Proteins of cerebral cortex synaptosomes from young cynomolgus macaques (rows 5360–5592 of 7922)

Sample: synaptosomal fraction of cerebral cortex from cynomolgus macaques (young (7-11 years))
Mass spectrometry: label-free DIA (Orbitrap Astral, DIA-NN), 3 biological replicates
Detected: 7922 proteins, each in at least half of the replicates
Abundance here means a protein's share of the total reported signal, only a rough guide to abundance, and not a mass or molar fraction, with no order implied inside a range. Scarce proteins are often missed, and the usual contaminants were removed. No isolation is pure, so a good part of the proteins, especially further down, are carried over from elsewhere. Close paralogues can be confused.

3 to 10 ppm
A0A2K5TJP6 DH domain-containing protein
A0A2K5TTH0 PNPLA domain-containing protein
A0A2K5TVM7 Man1/Src1-like C-terminal domain-containing protein
A0A2K5U193 phosphoglycerate mutase (2,3-diphosphoglycerate-dependent)
A0A2K5U434 Mitochondrial transcription rescue factor 1
A0A2K5VB53 Vacuolar fusion protein CCZ1 homolog
A0A2K5VKI1 Potassium channel subfamily T member 1
A0A2K5VQ38 FH2 domain-containing protein
A0A2K5VUR2 Uncharacterized protein
A0A2K5W2Y5 Rootletin
A0A7N9C8P9 Ig-like domain-containing protein
A0A7N9CJX1 Transmembrane protein 14C
A0A7N9CVT6 Protein kinase domain-containing protein
A0A7N9CYM6 Nudix hydrolase domain-containing protein
A0A7N9D726 RRM domain-containing protein
A0A7N9D812 Cyclin N-terminal domain-containing protein
A0A7N9DBX8 Large ribosomal subunit protein uL29m
A0A7N9DG17 Angiotensin II receptor associated protein
A0A7N9DGS7 C2orf72-like C-terminal domain-containing protein
A0A7N9I989 Myosin motor domain-containing protein
A0A7N9IA46 Uncharacterized protein
A0A7N9IED0 AB hydrolase-1 domain-containing protein
ABCD2 ATP binding cassette subfamily D member 2
ABCD3 ATP binding cassette subfamily D member 3
ABCF3 ATP binding cassette subfamily F member 3
ABHD17C Alpha/beta hydrolase domain-containing protein 17C
ABTB3 Ankyrin repeat and BTB domain containing 3
ACVR1B receptor protein serine/threonine kinase
ADCY3 Adenylate cyclase type 3
ADCYAP1R1 ADCYAP receptor type I
AIF1L Allograft inflammatory factor 1 like
AKAP6 A-kinase anchoring protein 6
AKTIP AKT-interacting protein
ALOX15 Polyunsaturated fatty acid lipoxygenase ALOX15
AP4B1 AP complex subunit beta
APBB1IP Amyloid beta A4 precursor protein-binding family B member 1-interacting protein
ARHGAP45 Rho GTPase activating protein 45
ARMCX1 Armadillo repeat containing X-linked 1
ASB6 Ankyrin repeat and SOCS box containing 6
ATP11B Phospholipid-transporting ATPase
BAG4 BAG cochaperone 4
BBS2 Bardet-Biedl syndrome 2 protein homolog
BBS9 Bardet-Biedl syndrome 9
BCL2L1 Bcl-2-like protein 1
BMP2K BMP2 inducible kinase
BRD1 Bromodomain containing 1
BRINP2 BMP/retinoic acid inducible neural specific 2
BRWD1 Bromodomain and WD repeat domain containing 1
BTRC Beta-transducin repeat containing E3 ubiquitin protein ligase
C17orf75 Chromosome 17 open reading frame 75
C17orf80 Chromosome 17 open reading frame 80
C1QTNF5 C1q and TNF related 5
CASP3 Caspase-3
CBLB E3 ubiquitin-protein ligase CBL
CCDC134 Coiled-coil domain containing 134
CCDC38 Coiled-coil domain-containing protein 38
CD36 Platelet glycoprotein 4
CDC16 Cell division cycle 16
CENPV Centromere protein V
CEP152 Centrosomal protein 152
COG4 Conserved oligomeric Golgi complex subunit 4
COG5 Conserved oligomeric Golgi complex subunit 5
COL14A1 Collagen type XIV alpha 1 chain
COL19A1 Collagen type XIX alpha 1 chain
COL6A3 Collagen type VI alpha 3 chain
COMMD7 COMM domain containing 7
CPM Carboxypeptidase M
CPT1C Carnitine palmitoyltransferase 1C
CX3CL1 C-X3-C motif chemokine ligand 1
CX3CR1 CX3C chemokine receptor 1
DDX23 RNA helicase
DEPTOR DEP domain containing MTOR interacting protein
DGKG Diacylglycerol kinase
DIXDC1 DIX domain containing 1
DLC1 Rho GTPase-activating protein 7
DNAJB5 DnaJ heat shock protein family (Hsp40) member B5
DNAJC13 DnaJ heat shock protein family (Hsp40) member C13
DVL2 Dishevelled segment polarity protein 2
ECHDC3 Enoyl-CoA hydratase domain-containing protein 3, mitochondrial
EID2B EP300 interacting inhibitor of differentiation 2B
EIF2B4 Translation initiation factor eIF2B subunit delta
EPB41L4B Erythrocyte membrane protein band 4.1 like 4B
EVI5 Ecotropic viral integration site 5
F13A1 Coagulation factor XIII A chain
FCGR3A Low affinity immunoglobulin gamma Fc region receptor III-A
FITM2 Fat storage inducing transmembrane protein 2
FMN1 Formin 1
FRMPD4 FERM and PDZ domain containing 4
FUCA2 Alpha-L-fucosidase
G7Q1J2 Thioredoxin-like protein
GADL1 Glutamate decarboxylase like 1
GAN Gigaxonin
GAREM1 GRB2 associated regulator of MAPK1 subtype 1
GBP6 Guanylate binding protein family member 6
GKAP1 G kinase anchoring protein 1
GNPAT Dihydroxyacetone phosphate acyltransferase
GPR37 G protein-coupled receptor 37
GRM4 Metabotropic glutamate receptor 4
GRPEL2 GrpE protein homolog
GTPBP8 GTP-binding protein 8
HERPUD2 Homocysteine-responsive endoplasmic reticulum-resident ubiquitin-like domain member 2 protein
HNRNPUL1 Heterogeneous nuclear ribonucleoprotein U like 1
HPS4 HPS4 biogenesis of lysosomal organelles complex 3 subunit 2
HRH1 Histamine H1 receptor
HS2ST1 Heparan sulfate 2-O-sulfotransferase 1
HSPB8 Heat shock protein beta-8
HTR1B 5-hydroxytryptamine receptor 1B
HTR2A 5-hydroxytryptamine receptor 2A
HVCN1 Voltage-gated hydrogen channel 1
I7GIB5 Macaca fascicularis brain cDNA clone: QflA-18641, similar to human Rho guanine nucleotide exchange factor (GEF) 17(ARHGEF17), mRNA, RefSeq: NM_014786.2
I7GN66 Lysophosphatidic acid receptor 1
IFT43 Intraflagellar transport 43
IGDCC4 Immunoglobulin superfamily DCC subclass member 4
IPO11 Importin 11
ISLR Immunoglobulin superfamily containing leucine rich repeat
KBTBD2 Kelch repeat and BTB domain containing 2
KCMF1 E3 ubiquitin-protein ligase KCMF1
KLK8 Kallikrein related peptidase 8
KPTN Kaptin, actin binding protein
LCLAT1 Lysocardiolipin acyltransferase 1
LENG1 Leukocyte receptor cluster member 1
LIPE Hormone-sensitive lipase
LSM8 U6 snRNA-associated Sm-like protein LSm8
LZTR1 Leucine zipper like transcription regulator 1
LZTS1 Leucine zipper tumor suppressor 1
MAP3K12 Mitogen-activated protein kinase kinase kinase 12
MAP4K5 Mitogen-activated protein kinase kinase kinase kinase
METTL13 Methyltransferase 13, eEF1A lysine and N-terminal methyltransferase
MICAL1 Molecule interacting with CasL protein 1
MMP17 Matrix metallopeptidase 17
MRPL35 Large ribosomal subunit protein bL35m
MVK Mevalonate kinase
MYL9 Myosin regulatory light polypeptide 9
MYO1F Myosin IF
NAB1 NGFI-A binding protein 1
NAGLU N-acetyl-alpha-glucosaminidase
NCF2 Neutrophil cytosolic factor 2
NDE1 NudE neurodevelopment protein 1
NIPA1 NIPA magnesium transporter 1
NMD3 60S ribosomal export protein NMD3
NMT2 Glycylpeptide N-tetradecanoyltransferase
NOPCHAP1 NOP protein chaperone 1
NUP155 Nucleoporin 155
OXA1L OXA1L mitochondrial inner membrane protein
OXLD1 Oxidoreductase like domain containing 1
PECAM1 Platelet and endothelial cell adhesion molecule 1
PEX1 Peroxisomal ATPase PEX1
PID1 Phosphotyrosine interaction domain containing 1
PIGW Phosphatidylinositol-glycan biosynthesis class W protein
PIK3CD phosphatidylinositol-4,5-bisphosphate 3-kinase
PIK3IP1 Phosphoinositide-3-kinase-interacting protein 1
PLXDC1 Plexin domain containing 1
PPP6R1 Protein phosphatase 6 regulatory subunit 1
PRELID1 PRELI domain containing 1
PRICKLE1 Prickle planar cell polarity protein 1
PRPF31 U4/U6 small nuclear ribonucleoprotein Prp31
PRPSAP1 Phosphoribosyl pyrophosphate synthetase associated protein 1
PSME3 Proteasome activator complex subunit 3
PTP4A2 Protein tyrosine phosphatase 4A2
PTPN2 Tyrosine-protein phosphatase non-receptor type
PTS 6-pyruvoyl tetrahydrobiopterin synthase
RAF1 RAF proto-oncogene serine/threonine-protein kinase
RAVER1 Ribonucleoprotein, PTB binding 1
RBBP9 RB binding protein 9, serine hydrolase
REL REL proto-oncogene, NF-kB subunit
RETREG1 Reticulophagy regulator 1
RFC4 Replication factor C subunit 4
RIMOC1 RAB7A interacting MON1-CCZ1 complex subunit 1
RINT1 RAD50 interactor 1
RPS6KB1 Ribosomal protein S6 kinase
S100A8 Protein S100
SCPEP1 Carboxypeptidase
SEC63 SEC63 homolog, protein translocation regulator
SERPINB5 Serpin B5
SESN1 Sestrin-1
SF3A3 Splicing factor 3a subunit 3
SFRP1 Secreted frizzled-related protein 1
SHB SH2 domain containing adaptor protein B
SHC1 SHC-transforming protein 1
SHD Src homology 2 domain containing transforming protein D
SHPRH SNF2 histone linker PHD RING helicase
SIPA1L3 Signal induced proliferation associated 1 like 3
SKIC2 SKI2 subunit of superkiller complex
SLC12A4 Solute carrier family 12 member 4
SLC18A3 Solute carrier family 18 member A3
SLC20A1 Phosphate transporter
SLC25A19 Mitochondrial thiamine pyrophosphate carrier
SLC39A14 Metal cation symporter ZIP14
SLC4A1AP Solute carrier family 4 member 1 adaptor protein
SLC5A7 Solute carrier family 5 member 7
SMU1 WD40 repeat-containing protein SMU1
SNRPD1 Small nuclear ribonucleoprotein Sm D1
SREK1 Splicing regulatory glutamic acid and lysine rich protein 1
SRPK1 non-specific serine/threonine protein kinase
SRSF2 Serine/arginine-rich splicing factor 2
SSH1 protein-serine/threonine phosphatase
STAT3 Signal transducer and activator of transcription
STEAP2 STEAP2 metalloreductase
STRIP1 Striatin-interacting protein 1
STXBP2 Syntaxin-binding protein 2
TDRD3 Tudor domain-containing protein 3
TM2D1 TM2 domain containing 1
TMED1 Transmembrane emp24 domain-containing protein 1
TMEM132D Transmembrane protein 132D
TMEM145 Transmembrane protein 145
TMEM179 Transmembrane protein 179
TMEM259 Transmembrane protein 259
TNK2 non-specific protein-tyrosine kinase
TNKS Poly [ADP-ribose] polymerase
TOR1AIP2 Torsin 1A interacting protein 2
TOR1B Torsin
TP53I3 Tumor protein p53 inducible protein 3
TPH2 Tryptophan 5-hydroxylase 2
TRAF7 TNF receptor associated factor 7
TRIM67 RING-type E3 ubiquitin transferase
TSPAN14 Tetraspanin 14
TSPAN33 Tetraspanin
TTC5 Tetratricopeptide repeat domain 5
U2SURP U2 snRNP associated SURP domain containing
UBE2G2 E2 ubiquitin-conjugating enzyme
UBXN2B UBX domain-containing protein 2B
UQCC6 Ubiquinol-cytochrome c reductase complex assembly factor 6
WASHC4 WASH complex subunit 4
WWP1 E3 ubiquitin-protein ligase
XKR6 XK-related protein
XRN1 5'-3' exoribonuclease 1
YIPF5 Protein YIPF5
ZC3HAV1 Zinc finger CCCH-type containing, antiviral 1
ZDBF2 Zinc finger DBF-type containing 2
ZFYVE27 Protrudin
ZNF318 Zinc finger protein 318
ZNF638 Zinc finger protein 638
ZW10 Zw10 kinetochore protein